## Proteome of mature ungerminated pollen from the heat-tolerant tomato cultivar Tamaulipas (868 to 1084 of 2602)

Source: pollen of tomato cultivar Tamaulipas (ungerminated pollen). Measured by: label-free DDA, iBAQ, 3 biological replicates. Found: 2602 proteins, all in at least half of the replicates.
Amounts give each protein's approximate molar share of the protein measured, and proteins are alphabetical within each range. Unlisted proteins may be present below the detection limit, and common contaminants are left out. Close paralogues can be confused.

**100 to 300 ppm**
Solyc11g019920.2.1 Protein disulfide isomerase-like protein, putative (AHRD V3.3 *** A0A072VPJ1_MEDTR) (A0A072VPJ1) from Medicago truncatula; Solyc07g047970.5.1 SEC12-like protein 2 (AHRD V3.11 *** tr (A0A2I4FW46); Solyc05g054760.5.1 Glutathione S-transferase (AHRD V3.11 *** tr (BVC80_1651g56) from Macleaya cordata; Solyc08g065640.3.1 PITH domain-containing protein (AHRD V3.3 *** A0A1Q3BPB8_CEPFO) (CFOL_v3_13397) from Cephalotus follicularis; Solyc06g073330.4.1 Lysine--tRNA ligase (AHRD V3.3 *** A0A2G2V3J7_CAPBA) (CQW23_32827) from Capsicum baccatum; Solyc07g005200.3.1 Synaptobrevin-like protein (AHRD V3.3 *** A0A2U1NP32_ARTAN) (CTI12_AA244610) from Artemisia annua; Solyc04g054470.4.1 MICOS complex subunit MIC60 (AHRD V3.11 *** tr (GA_TR14551_c0_g1_i1_g.45122) from Noccaea caerulescens; Solyc04g049180.3.1 rhomboid-like protein 19 (AHRD V3.3 *** A0A2I4FB13_9ROSI) (LOC108997133) from Juglans regia; Solyc01g097740.3.1 ER membrane protein complex subunit 2 (AHRD V3.3 *** A0A2I4G7Y9_9ROSI) (LOC109005498) from Juglans regia; Solyc01g090990.3.1 Vesicle-associated protein 1.1 (Solyc01g090990.3.1Vesicle-associatedprot); Solyc02g092000.3.1 transmembrane protein (AHRD V3.3 *** AT3G49720.3) (Solyc02g092000.3.1transmembraneprotein(A); Solyc03g111720.3.1 Peptide methionine sulfoxide reductase (AHRD V3.3 *** MSRA_SOLLC) (Solyc03g111720.3.1Peptidemethioninesulfo); Solyc04g011440.4.1 ethylene-responsive heat shock protein cognate 70 (Solyc04g011440.4.1ethylene-responsivehea); Solyc04g049070.3.1 alpha glucosidase II (Solyc04g049070.3.1alphaglucosidaseII); Solyc04g074480.3.1 DAHP synthase 2 precursor (Solyc04g074480.3.1DAHPsynthase2precursor); Solyc06g067920.3.1 Cytochrome .1 (Solyc06g067920.3.1Cytochrome.1); Solyc08g048250.4.1 Peroxisomal (S)-2-hydroxy-acid oxidase GL.1 (Solyc08g048250.4.1Peroxisomal(S)-2-hydro); Solyc11g070050.2.1 hypothetical protein (AHRD V3.3 *** AT4G32930.1) (Solyc11g070050.2.1hypotheticalprotein(AH); Solyc12g056420.2.1 Lysophospholipid acyltransferase.1 (Solyc12g056420.2.1Lysophospholipidacyltr); Solyc02g078120.2.1 Eukaryotic translation initiation factor 3 subunit D (AHRD V3.3 *** A0A1U8FKT0_CAPAN) (T459_05543) from Capsicum annuum; Solyc03g111180.3.1 Aspartyl aminopeptidase (AHRD V3.3 *** A0A1U8FXA5_CAPAN) (T459_10051) from Capsicum annuum; Solyc12g044890.2.1 Transmembrane 9 superfamily member (AHRD V3.3 *** A0A2G2XXI0_CAPAN) (T459_33983) from Capsicum annuum.

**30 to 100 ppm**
Solyc10g082030.2.1 Peroxiredoxin (AHRD V3.3 *** Q9FE12_PHAVU) (2-Cys PRx) from Phaseolus vulgaris; Solyc08g006810.1.1 fasciclin-like arabinogalactan protein 14 (AHRD V3.3 *-* A0A1U8FEP5_CAPAN) (A0A1U8FEP5); Solyc02g069585.1.1 Coatomer subunit epsilon (AHRD V3.3 *** A0A1U8FJB3_CAPAN),Pfam:PF04733 (A0A1U8FJB3) from Capsicum annuum; Solyc11g028070.2.1 Defensin-like protein (AHRD V3.3 *** A0A1U8HFN5_CAPAN) (A0A1U8HFN5) from Capsicum annuum; Solyc04g014670.3.1 Short-chain dehydrogenase/reductase SDR (AHRD V3.3 *** A0A200PSC0_9MAGN),Pfam:PF13561 (A0A200PSC0) from Macleaya cordata; Solyc12g094450.3.1 Enoyl-CoA hydratase 2, peroxisomal (AHRD V3.3 *** A0A2G2V0C5_CAPBA) (A0A2G2V0C5) from Capsicum baccatum; Solyc11g010290.2.1 Dicarboxylate transporter 2.1, chloroplastic (AHRD V3.3 *** A0A2G2Y5B9_CAPAN) (A0A2G2Y5B9) from Capsicum annuum; Solyc02g082030.3.1 Protein TRIGALACTOSYLDIACYLGLYCEROL 2, chloroplastic (AHRD V3.3 *** A0A2G3A9J3_CAPAN) (A0A2G3A9J3) from Capsicum annuum; Solyc02g085100.3.1 Glucose-6-phosphate 1-epimerase (AHRD V3.3 *** A0A2G3AQU6_CAPCH) (A0A2G3AQU6); Solyc12g044800.3.1 Serine/threonine-protein phosphatase 2A 55 kDa regulatory subunit B (AHRD V3.3 *** A0A2G3B367_CAPCH) (A0A2G3B367); Solyc10g079880.2.1 Eukaryotic translation initiation factor 3 subunit E (AHRD V3.3 *** A0A2G3BH80_CAPCH) (A0A2G3BH80); Solyc12g006250.3.1 Vesicle transport protein (AHRD V3.3 *** A0A2G3BN67_CAPCH) (A0A2G3BN67); Solyc01g096830.3.1 Cation-transporting ATPase (AHRD V3.3 *** A0A2G3BTP9_CAPCH) (A0A2G3BTP9); Solyc01g096910.3.1 Vacuolar protein sorting-associated protein 36 (AHRD V3.3 *** A0A2G3BTR2_CAPCH),Pfam:PF04157 (A0A2G3BTR2); Solyc01g098840.3.1 Mevalonate kinase (AHRD V3.3 *** A0A2G3BUF3_CAPCH) (A0A2G3BUF3); Solyc07g049450.3.1 Protein disulfide-isomerase like 2-2 (AHRD V3.3 *** A0A2G3C063_CAPCH) (A0A2G3C063); Solyc06g063000.3.1 Oligouridylate-binding protein 1A (AHRD V3.3 *** A0A2G3C8H4_CAPCH) (A0A2G3C8H4); Solyc05g052470.3.1 Ferritin (AHRD V3.3 *** A0A2G3CHZ4_CAPCH) (A0A2G3CHZ4); Solyc04g077970.5.1 Adenine phosphoribosyltransferase 3 (AHRD V3.11 *** tr (A0A2G3CPQ3); Solyc12g089310.2.1 Tubulin beta chain (AHRD V3.3 *** A0A2G3CQF5_CAPCH) (A0A2G3CQF5); Solyc03g007810.3.1 Pyruvate kinase (AHRD V3.3 *** A0A2G3CWU0_CAPCH) (A0A2G3CWU0); Solyc03g097290.4.1 Alanine--tRNA ligase (AHRD V3.11 *** tr (A0A2G3CXG1); Solyc06g071530.5.1 60S ribosomal protein L44 (AHRD V3.11 *** tr (A0A2G3CYG5); Solyc03g113030.5.1 Aldose 1-epimerase (AHRD V3.11 *** tr (A0A2G3CYH4); Solyc03g120990.3.1 Malic enzyme (AHRD V3.3 *** A0A2G3D1G2_CAPCH) (A0A2G3D1G2); Solyc02g063340.1.1 Polcalcin Nic t 2 (AHRD V3.3 *** A0A2G3D1K3_CAPCH) (A0A2G3D1K3); Solyc02g078400.3.1 Allantoinase (AHRD V3.3 *** A0A2G3D677_CAPCH) (A0A2G3D677); Solyc05g018590.3.1 26S protease regulatory subunit 8 (AHRD V3.3 *** A0A2G3DFZ1_CAPCH) (A0A2G3DFZ1).
Solyc11g065490.2.1 protein RETICULATA-RELATED 4, chloroplastic-like (AHRD V3.3 *** A0A2I4G748_9ROSI) (A0A2I4G748) from Juglans regia; Solyc01g081588.1.1 Non-specific lipid-transfer protein (AHRD V3.3 *** A0A2P4M3N9_QUESU) (A0A2P4M3N9); Solyc10g080680.3.1 Adenylyl-sulfate kinase (AHRD V3.3 *** A0A2U1MP59_ARTAN),Pfam:PF01583 (A0A2U1MP59) from Artemisia annua; Solyc01g094550.3.1 Acyl-CoA thioesterase family protein (AHRD V3.3 *** A0A2U1Q5B6_ARTAN),Pfam:PF13622 (A0A2U1Q5B6) from Artemisia annua; Solyc06g074730.5.1 Argonaute (AHRD V3.11 *** tr (AGO1) from Triticum aestivum; Solyc12g099290.2.1 Aldehyde dehydrogenase (AHRD V3.3 *** F4JC27_ARATH) (ALDH22A1) from Arabidopsis thaliana; Solyc08g007800.3.1 SPX domain-containing protein (AHRD V3.3 *** D7MDY2_ARALL) (ARALYDRAFT_914306) from Arabidopsis lyrata; Solyc10g074590.2.1 Pantothenate kinase (AHRD V3.3 *** A0A178VSI6_ARATH) (At2g17320) from Arabidopsis thaliana; Solyc06g083300.4.1 Nuclear transport factor 2 (NTF2) family protein with RNA binding (RRM-RBD-RNP motifs) domain-containing protein (AHRD V3.3 *** F4J8X6_ARATH) (At3g25150) from Arabidopsis thaliana; Solyc02g038813.1.1 Protein kinase - like protein (AHRD V3.3 *** O81783_ARATH) (At4g35500) from Arabidopsis thaliana; Solyc05g052080.1.1 Transmembrane protein (AHRD V3.3 *-* Q1PDZ2_ARATH) (At5g07490) from Arabidopsis thaliana; Solyc12g042060.3.1 ATP-dependent Clp protease ATP-binding subunit ClpC (AHRD V3.3 *** A0A327YAA3_9BACI) (B0I26_1166) from Paranoxybacillus vitaminiphilus; Solyc01g096090.5.1 Fiber protein Fb11 (AHRD V3.11 *** tr (B6SNA3) from Zea mays; Solyc10g084640.1.1 N-acetyltransferase (AHRD V3.3 *** B6T916_MAIZE) (B6T916) from Zea mays; Solyc09g090720.3.1 26S proteasome non-ATPase regulatory subunit 13 (AHRD V3.3 *** B6TA88_MAIZE) (B6TA88) from Zea mays; Solyc08g082700.3.1 26S proteasome non-ATPase regulatory subunit 8 (AHRD V3.3 *** B6TTI7_MAIZE) (B6TTI7) from Zea mays; Solyc06g069080.3.1 Tetratricopeptide repeat (AHRD V3.3 *** A0A200Q6C1_9MAGN) (BVC80_1707g41) from Macleaya cordata; Solyc12g056250.2.1 Glutathione S-transferase (AHRD V3.3 *** A0A200QUC6_9MAGN) (BVC80_1787g143) from Macleaya cordata; Solyc01g100850.3.1 ABC transporter-like (AHRD V3.3 *** A0A200QSY4_9MAGN) (BVC80_379g113) from Macleaya cordata; Solyc04g071690.4.1 DNA/RNA-binding protein Alba-like (AHRD V3.3 *-* A0A200PTA4_9MAGN) (BVC80_509g22) from Macleaya cordata; Solyc02g082450.3.1 Auxin efflux carrier (AHRD V3.3 *** A0A200PYL2_9MAGN) (BVC80_8607g18) from Macleaya cordata; Solyc06g069020.5.1 Elongation factor (AHRD V3.11 *** tr (BVC80_8851g20) from Macleaya cordata; Solyc12g005330.2.1 Ribosomal protein L2 (AHRD V3.3 *** A0A200QMJ3_9MAGN) (BVC80_8997g16) from Macleaya cordata; Solyc06g050990.3.1 Histidine phosphatase superfamily (AHRD V3.3 *** A0A200PLT5_9MAGN) (BVC80_9077g103) from Macleaya cordata; Solyc02g078360.4.1 Glutaredoxin (AHRD V3.3 *** A0A200PQV3_9MAGN) (BVC80_9087g85) from Macleaya cordata; Solyc06g076930.2.1 ABC transporter-like (AHRD V3.3 *** A0A200PWT6_9MAGN) (BVC80_9093g23) from Macleaya cordata; Solyc03g044330.1.1 Acetolactate synthase (AHRD V3.3 *** C0L093_TOBAC) (C0L093) from Nicotiana tabacum; Solyc10g074980.2.1 Vacuolar sorting receptor protein (AHRD V3.3 *** C6KI57_LILLO) (C6KI57) from Lilium longiflorum.
Solyc05g013700.4.1 Plant specific eukaryotic initiation factor 4B (AHRD V3.3 *** A0A1R3GQ54_COCAP) (CCACVL1_24287) from Corchorus capsularis; Solyc09g098120.3.1 DUF1264 domain-containing protein (AHRD V3.3 *** A0A1Q3BQQ5_CEPFO) (CFOL_v3_13682) from Cephalotus follicularis; Solyc05g049870.3.1 LIM domain-containing protein (AHRD V3.3 *** A0A1Q3C877_CEPFO) (CFOL_v3_19941) from Cephalotus follicularis; Solyc05g010320.4.1 Chalcone-flavonone isomerase family protein (AHRD V3.3 *** A0A193AUW5_SOLME) (CHI) from Solanum lycopersicum; Solyc01g109940.4.1 26S proteasome regulatory subunit (AHRD V3.11 *** tr (CHLRE_17g710150v5) from Chlamydomonas reinhardtii; Solyc08g079260.3.1 TPR repeat-containing thioredoxin TDX (AHRD V3.3 *-* A0A2G2XKR1_CAPBA) (CQW23_00435) from Capsicum baccatum; Solyc01g068380.3.1 Purple acid phosphatase (AHRD V3.3 *** A0A2G2XQL8_CAPBA) (CQW23_02147) from Capsicum baccatum; Solyc03g114500.4.1 Enolase (AHRD V3.3 *** A0A2G2WR88_CAPBA) (CQW23_11962) from Capsicum baccatum; Solyc05g052510.4.1 Clathrin heavy chain (AHRD V3.3 *** A0A2G2WTL3_CAPBA) (CQW23_12793) from Capsicum baccatum; Solyc05g052930.3.1 Protein YIPF (AHRD V3.3 *** A0A2G2WTU7_CAPBA) (CQW23_12872) from Capsicum baccatum; Solyc07g014700.4.1 Dolichyl-diphosphooligosaccharide--protein glycosyltransferase subunit 2 (AHRD V3.3 *** A0A2G2WC86_CAPBA) (CQW23_16873) from Capsicum baccatum; Solyc08g015680.1.1 Potassium transporter (AHRD V3.3 *** A0A2G2W316_CAPBA) (CQW23_18491) from Capsicum baccatum; Solyc01g103120.3.1 Dynamin-2B (AHRD V3.3 *** A0A2G2W8L1_CAPBA) (CQW23_20383) from Capsicum baccatum; Solyc09g010460.3.1 Eukaryotic translation initiation factor 3 subunit A (AHRD V3.3 *** A0A2G2VY82_CAPBA) (CQW23_21494) from Capsicum baccatum; Solyc04g080670.3.1 Inositol-pentakisphosphate 2-kinase (AHRD V3.3 *** A0A2G2W2M9_CAPBA) (CQW23_23054) from Capsicum baccatum; Solyc06g068030.3.1 Trafficking protein particle complex subunit 2 (AHRD V3.3 *** A0A2U1Q9U5_ARTAN) (CTI12_AA056160) from Artemisia annua; Solyc10g081310.2.1 Histidine triad (HIT) protein (AHRD V3.3 *** A0A2U1PU92_ARTAN) (CTI12_AA112230) from Artemisia annua; Solyc03g113790.4.1 Glucose-1-phosphate adenylyltransferase family protein (AHRD V3.3 *** A0A2U1PR08_ARTAN) (CTI12_AA123520) from Artemisia annua; Solyc10g079890.2.1 Calcium-binding EF-hand family protein (AHRD V3.3 *** A0A2U1NS17_ARTAN) (CTI12_AA235780) from Artemisia annua; Solyc08g006030.4.1 Myosin heavy chain-related protein (AHRD V3.3 *** A0A2U1NGZ8_ARTAN) (CTI12_AA267170) from Artemisia annua; Solyc10g054780.2.1 Alpha/Beta hydrolase fold protein (AHRD V3.3 *** A0A2U1N7V3_ARTAN) (CTI12_AA296360) from Artemisia annua; Solyc03g118100.4.1 NAD(P)-binding Rossmann-fold superfamily protein (AHRD V3.3 *** A0A2U1N555_ARTAN) (CTI12_AA304800) from Artemisia annua; Solyc12g014110.2.1 Sodium/calcium exchanger family protein / calcium-binding EF hand family protein (AHRD V3.3 *** A0A2U1MZE4_ARTAN) (CTI12_AA324550) from Artemisia annua; Solyc03g096810.3.1 TMPIT-like protein (AHRD V3.3 *** A0A2U1MUX7_ARTAN) (CTI12_AA334610) from Artemisia annua; Solyc06g053460.3.1 Prefoldin 2 (AHRD V3.3 *** A0A2U1MS96_ARTAN) (CTI12_AA347890) from Artemisia annua; Solyc04g082780.3.1 NAD(P)-binding Rossmann-fold superfamily protein (AHRD V3.3 *** A0A2U1KKT7_ARTAN) (CTI12_AA588910) from Artemisia annua; Solyc07g055850.5.1 Ubiquinone biosynthesis O-methyltransferase (AHRD V3.11 *** tr (CTI12_AA599220) from Artemisia annua; Solyc01g094700.5.1 Glycerol-3-phosphate acyltransferase, expressed (AHRD V3.11 *** tr (D8L9N9) from Triticum aestivum.
Solyc10g083110.3.1 4-hydroxy-tetrahydrodipicolinate synthase (AHRD V3.3 *** Q1PDD5_9ORYZ) (DHDPS) from Zizania latifolia; Solyc05g007260.3.1 Ribulose-phosphate 3-epimerase (AHRD V3.3 *** A0A328DMM8_9ASTE) (DM860_005204) from Cuscuta australis; Solyc02g068640.3.1 Pyrroline-5-carboxylate reductase (AHRD V3.3 *** A0A328DV79_9ASTE) (DM860_005912) from Cuscuta australis; Solyc10g007950.4.1 Trehalose-6-phosphate synthase (AHRD V3.3 *** E5GC29_CUCME) (E5GC29) from Cucumis melo; Solyc01g057700.1.1 Calcium-dependent protein kinase (AHRD V3.3 *** E5GCJ4_CUCME) (E5GCJ4) from Cucumis melo; Solyc06g007630.1.1 2Fe-2S ferredoxin-like superfamily protein (AHRD V3.3 *** Q9SRR8_ARATH) (F21O3.19) from Arabidopsis thaliana; Solyc06g071920.5.1 Glyceraldehyde-3-phosphate dehydrogenase (AHRD V3.11 *** tr (GAPC3) from Nicotiana benthamiana; Solyc05g013350.5.1 Peroxidase (AHRD V3.11 *** tr (K4BY56); Solyc07g056110.3.1 Vacuolar cation/proton exchanger (AHRD V3.3 *** K4CGE4_SOLLC) (K4CGE4); Solyc08g029160.1.1 Membrane steroid binding protein (AHRD V3.3 *** A0A1Y1HVR8_KLENI) (KFL_000580100) from Klebsormidium nitens; Solyc11g043120.2.1 Phosphatidylinositol 4-kinase (AHRD V3.3 *-* A0A1Y1IFC8_KLENI) (KFL_003760040) from Klebsormidium nitens; Solyc12g095960.3.1 RNA-binding KH domain protein (AHRD V3.3 *-* A0A2K3P1D4_TRIPR) (L195_g005645) from Trifolium pratense; Solyc02g078900.3.1 Alternative NAD(P)H dehydrogenase mitochondrial-like (AHRD V3.3 *** A0A2K3P845_TRIPR) (L195_g008064) from Trifolium pratense; Solyc06g005370.3.1 Cofactor-independent phosphoglycerate mutase (AHRD V3.3 *** A0A2K3PS83_TRIPR) (L195_g014890) from Trifolium pratense; Solyc11g069180.2.1 Isovaleryl-CoA dehydrogenase (AHRD V3.3 *** B4FQ64_MAIZE) (LOC100217040) from Zea mays; Solyc05g055280.2.1 Ferredoxin (AHRD V3.3 *** M1C599_SOLTU) (LOC102581844) from Solanum lycopersicum; Solyc01g103900.3.1 Phospholipase D (AHRD V3.11 *-* tr (LOC102600156) from Solanum lycopersicum; Solyc10g080440.2.1 TBCC domain-containing protein 1-like (AHRD V3.3 *** A0A2I4DN11_9ROSI) (LOC108981747) from Juglans regia; Solyc01g098880.3.1 serine--tRNA ligase-like (AHRD V3.3 *** A0A2I4DVH0_9ROSI) (LOC108983829) from Juglans regia; Solyc08g016420.3.1 prefoldin subunit 6-like (AHRD V3.3 *** A0A2I4EJN6_9ROSI) (LOC108990178) from Juglans regia; Solyc01g008820.3.1 signal peptide peptidase-like (AHRD V3.3 *** A0A2I4FPX2_9ROSI) (LOC109001020) from Juglans regia; Solyc11g073280.2.1 THO complex subunit 4A-like (AHRD V3.3 *** A0A2I4FWJ6_9ROSI) (LOC109002631) from Juglans regia; Solyc06g065470.4.1 RNA-binding protein 8A-like (AHRD V3.3 *** A0A2I4G780_9ROSI) (LOC109005328) from Juglans regia; Solyc09g008610.4.1 ER membrane protein complex subunit 1-like (AHRD V3.3 *** A0A2I4GFA7_9ROSI) (LOC109007375) from Juglans regia; Solyc10g008010.4.1 Proteasome subunit alpha type (AHRD V3.3 *** S8CX89_9LAMI) (M569_02735) from Genlisea aurea; Solyc02g068430.4.1 Choline-phosphate cytidylyltransferase (AHRD V3.3 *** A0A2I0V8H3_9ASPA) (MA16_Dca015697) from Dendrobium catenatum; Solyc01g102410.3.1 Glutamine--tRNA ligase (AHRD V3.3 *** A0A2I0WQV3_9ASPA) (MA16_Dca018541) from Dendrobium catenatum; Solyc04g080440.4.1 Maf-like protein (AHRD V3.3 *** A0A1P8BCG1_ARATH) (MJB21.15) from Arabidopsis thaliana.
Solyc11g042930.2.1 SKP1-like protein (AHRD V3.3 *** O82463_NICCL) (O82463) from Nicotiana clevelandii; Solyc06g007570.3.1 40S ribosomal protein S8 (AHRD V3.3 *** Q0JDZ7_ORYSJ) (Os04g0349500) from Oryza sativa; Solyc06g068320.3.1 Proline-tRNA ligase (AHRD V3.3 *** X8JBM9_9HOMO) (RSOL_381390) from Rhizoctonia solani; Solyc01g049960.4.1 chromosome-associated kinesin (AHRD V3.3 *** AT4G26410.1) (Solyc01g049960.4.1chromosome-associatedk); Solyc01g067750.3.1 dehydroquinate dehydratase/shikimate:NADP oxidoreductase (Solyc01g067750.3.1dehydroquinatedehydrat); Solyc01g090770.4.1 alanine-tRNA ligase (AHRD V3.3 *** AT2G45060.1) (Solyc01g090770.4.1alanine-tRNAligase(AHR); Solyc01g091650.3.1 COP9 signalosome complex subunit.1 (Solyc01g091650.3.1COP9signalosomecomplex); Solyc01g095200.3.1 proteinase inhibitor 2 (Solyc01g095200.3.1proteinaseinhibitor2); Solyc01g102830.3.1 NADH dehydrogenase [ubiquinone].1 (Solyc01g102830.3.1NADHdehydrogenase[ubiq); Solyc01g103010.4.1 Cullin-associated NEDD8-dissociated protein.1 (Solyc01g103010.4.1Cullin-associatedNEDD8); Solyc01g112150.3.1 SE.1 (Solyc01g112150.3.1SE.1); Solyc02g038815.1.1 tail-anchored protein insertion receptor WRB-like protein (AHRD V3.3 *** AT4G16444.1) (Solyc02g038815.1.1tail-anchoredproteinin); Solyc02g088930.4.1 furry (AHRD V3.3 *** AT5G08060.1) (Solyc02g088930.4.1furry(AHRDV3.3***AT5G0); Solyc02g093440.4.1 Glucuronokinase.1 (Solyc02g093440.4.1Glucuronokinase.1); Solyc03g007340.5.1polypyrimidinetract-bi; Solyc03g045090.3.1 dihydroflavonol 4-reductase/flavanone protein (AHRD V3.3 *** AT3G02420.1) (Solyc03g045090.3.1dihydroflavonol4-reduc); Solyc03g098790.3.1 cathepsin D inhibitor protein (Solyc03g098790.3.1cathepsinDinhibitorpro); Solyc03g113200.1.1 protein PX.1 (Solyc03g113200.1.1proteinPX.1); Solyc03g118270.1.1 GDP-mannose 4,6-dehydratase (AHRD V3.3 *** A0A2G3CZP5_CAPCH) (Solyc03g118270.1.1GDP-mannose4); Solyc03g119880.3.1 early nodulin-like protein.1 (Solyc03g119880.3.1earlynodulin-likeprote); Solyc03g121800.4.1 cop.1 (Solyc03g121800.4.1cop.1); Solyc04g005080.3.1 Pyruvate dehydrogenase .1 (Solyc04g005080.3.1Pyruvatedehydrogenase.); Solyc04g008490.2.1 NADH dehydrogenase [ubiquinone].1 (Solyc04g008490.2.1NADHdehydrogenase[ubiq); Solyc04g076090.3.1 glucose-6-phosphate isomerase (Solyc04g076090.3.1glucose-6-phosphateiso); Solyc04g077420.4.1 transmembrane protein (AHRD V3.3 *** AT3G49720.3) (Solyc04g077420.4.1transmembraneprotein(A); Solyc04g082590.3.1 TLR4 regulator/MIR-interacting MSAP protein (AHRD V3.3 *** AT1G42480.1) (Solyc04g082590.3.1TLR4regulator/MIR-inte); Solyc04g082670.4.1 Dolichyl-diphosphooligosaccharide--protein glycosyltransferase subunit.1 (Solyc04g082670.4.1Dolichyl-diphosphoolig); Solyc05g006590.3.1 protein phosphatase 2A catalytic subunit 1 (Solyc05g006590.3.1proteinphosphatase2Aca).
Solyc05g010440.2.1 Choline/ethanolaminephosphotransferase.1 (Solyc05g010440.2.1Choline/ethanolamineph); Solyc05g051850.3.1 putative myo-inositol-1-phosphatase (Solyc05g051850.3.1putativemyo-inositol-1); Solyc05g054640.4.1 2-oxoglutarate dehydrogenase, .1 (Solyc05g054640.4.12-oxoglutaratedehydrog); Solyc06g007180.3.1 asparagine synthetase 1 (Solyc06g007180.3.1asparaginesynthetase1); Solyc06g050570.3.1 PR.1 (Solyc06g050570.3.1PR.1); Solyc06g066600.3.1 plastidic glucose translocator 2 (Solyc06g066600.3.1plastidicglucosetransl); Solyc07g005810.3.1 Eukaryotic translation initiation factor isoform 4G.1 (Solyc07g005810.3.1Eukaryotictranslationi); Solyc07g043310.3.1 Gamma aminobutyrate transaminase isoform 1 (Solyc07g043310.3.1Gammaaminobutyratetran); Solyc07g062530.3.1 phosphoenolpyruvate carboxylase 2 (Solyc07g062530.3.1phosphoenolpyruvatecar); Solyc08g029110.3.1 Protein MEM.1 (Solyc08g029110.3.1ProteinMEM.1); Solyc08g062660.3.1 Ran binding protein-1 (Solyc08g062660.3.1Ranbindingprotein-1); Solyc08g062800.3.1 RNA helicase DEAD26 (Solyc08g062800.3.1RNAhelicaseDEAD26); Solyc09g066100.3.1 Histone .1 (Solyc09g066100.3.1Histone.1); Solyc09g090580.3.1 translation initiation factor iso4E (Solyc09g090580.3.1translationinitiationf); Solyc10g078550.4.1 glutamate dehydrogenase (Solyc10g078550.4.1glutamatedehydrogenase); Solyc11g008770.2.1 LET.1 (Solyc11g008770.2.1LET.1); Solyc11g043130.2.1 Phosphatidylinositol 4-kinase alpha.1 (Solyc11g043130.2.1Phosphatidylinositol4-); Solyc11g065270.2.1 copper ion binding protein (AHRD V3.3 *** AT4G12340.1) (Solyc11g065270.2.1copperionbindingprotei); Solyc11g068540.2.1 beta-alanine synthase (Solyc11g068540.2.1beta-alaninesynthase); Solyc11g070020.3.1 rhomboid family protein (AHRD V3.3 *** AT5G11810.1) (Solyc11g070020.3.1rhomboidfamilyprotein(); Solyc12g007060.1.1 serine-rich protein-like protein (AHRD V3.3 --* AT5G55980.1) (Solyc12g007060.1.1serine-richprotein-lik); Solyc12g010020.3.1 Leucine aminopeptidase A1 (Solyc12g010020.3.1LeucineaminopeptidaseA); Solyc12g010520.3.1 Eukaryotic peptide chain release factor subunit.1 (Solyc12g010520.3.1Eukaryoticpeptidechain); Solyc12g036790.2.1 NADH dehydrogenase [ubiquinone].1 (Solyc12g036790.2.1NADHdehydrogenase[ubiq); Solyc12g040680.2.1 mitogen-activated protein kinase 16 (Solyc12g040680.2.1mitogen-activatedprote); Solyc12g044600.3.1 NADP-malic enzyme (Solyc12g044600.3.1NADP-malicenzyme); Solyc08g042000.3.1 Sucrose phosphate synthase (AHRD V3.3 *** I7EKT3_LITCN) (SPS) from Litchi chinensis; Solyc12g089330.2.1 Calcium-dependent lipid-binding (CaLB domain) family protein (AHRD V3.3 *** A0A1P8BD17_ARATH) (SYTC) from Arabidopsis thaliana.
Solyc01g058390.3.1 Galactokinase (AHRD V3.3 *** A0A2G3AJ57_CAPAN) (T459_02159) from Capsicum annuum; Solyc02g067860.4.1 Glucose-6-phosphate 1-epimerase (AHRD V3.3 *** A0A1U8FRS7_CAPAN) (T459_04810) from Capsicum annuum; Solyc03g115630.3.1 Carbamoyl-phosphate synthase small chain (AHRD V3.3 *** A0A1U8FVX2_CAPAN) (T459_10397) from Capsicum annuum; Solyc03g116390.5.1 Late embryogenesis abundant protein Dc3 (AHRD V3.11 *** tr (T459_10498) from Capsicum annuum; Solyc03g118170.3.1 Glycine--tRNA ligase (AHRD V3.3 *** A0A2G3A2W4_CAPAN) (T459_10669) from Capsicum annuum; Solyc03g032160.3.1 Ubiquitin domain-containing protein DSK2b (AHRD V3.3 *** A0A2G2ZM95_CAPAN) (T459_11508) from Capsicum annuum; Solyc04g016260.3.1 Calcium-transporting ATPase (AHRD V3.3 *** A0A1U8GKV2_CAPAN) (T459_13691) from Capsicum annuum; Solyc04g009410.3.1 Proteasome subunit beta (AHRD V3.3 *** A0A2G2ZG08_CAPAN) (T459_13952) from Capsicum annuum; Solyc01g079610.3.1 DnaJ protein ERDJ3B (AHRD V3.3 *** A0A2G2Z6I0_CAPAN) (T459_15658) from Capsicum annuum; Solyc03g025750.5.1 Actin-depolymerizing factor (AHRD V3.11 *** tr (T459_16407) from Capsicum annuum; Solyc09g083370.3.1 40S ribosomal protein S15 (AHRD V3.3 *** A0A2G2Z9S5_CAPAN) (T459_16713) from Capsicum annuum; Solyc06g065570.3.1 N-alpha-acetyltransferase 50 (AHRD V3.3 *** A0A1U8GUI6_CAPAN) (T459_17161) from Capsicum annuum; Solyc06g072140.4.1 Serine/threonine-protein phosphatase (AHRD V3.3 *** A0A1U8HAQ4_CAPAN) (T459_17866) from Capsicum annuum; Solyc07g053650.4.1 26S proteasome non-ATPase regulatory subunit 2 homolog (AHRD V3.3 *** A0A2G2Z400_CAPAN) (T459_20221) from Capsicum annuum; Solyc01g097450.3.1 PITH domain-containing protein (AHRD V3.3 *** A0A1U8E514_CAPAN) (T459_22192) from Capsicum annuum; Solyc10g054880.3.1 Translocon-associated protein subunit alpha (AHRD V3.3 *** A0A2G2YK39_CAPAN) (T459_25211) from Capsicum annuum; Solyc10g086510.2.1 Mitochondrial import inner membrane translocase subunit Tim9 (AHRD V3.3 *** A0A1U8HIB5_CAPAN) (T459_25657) from Capsicum annuum; Solyc11g006660.4.1 Eukaryotic peptide chain release factor subunit 1 (AHRD V3.11 *** tr (T459_29795) from Capsicum annuum; Solyc12g038970.3.1 Agmatine deiminase (AHRD V3.3 *** A0A1U8EXZ9_CAPAN) (T459_30149) from Capsicum annuum; Solyc04g056630.3.1 CBS domain-containing protein CBSX6 (AHRD V3.3 *** A0A2G2Y846_CAPAN) (T459_30319) from Capsicum annuum; Solyc01g108660.4.1 N-acetyl-gamma-glutamyl-phosphate reductase (AHRD V3.3 *** A0A1U8E8L1_CAPAN) (T459_31727) from Capsicum annuum; Solyc01g109220.4.1 Mitochondrial import receptor subunit TOM6-like protein (AHRD V3.3 *** A0A1U8DXE9_CAPAN) (T459_31785) from Capsicum annuum; Solyc01g102570.5.1 Eukaryotic translation initiation factor 3 subunit C (AHRD V3.11 *** tr (T459_33951) from Capsicum annuum; Solyc07g009320.3.1 Mitochondrial outer membrane import complex protein METAXIN (AHRD V3.3 *** A0A2G2XVX3_CAPAN) (T459_34488) from Capsicum annuum; Solyc07g055080.3.1 Proteasome subunit alpha type (AHRD V3.3 *** A0A1U8HBV3_CAPAN) (T459_34641) from Capsicum annuum; Solyc02g071890.3.1 Histidinol dehydrogenase (AHRD V3.3 *** O48933_NOCGO) (THD1) from Noccaea goesingensis; Solyc04g064710.3.1 Alcohol dehydrogenase (AHRD V3.3 *** Q42953_TOBAC) (tobADH1) from Nicotiana tabacum.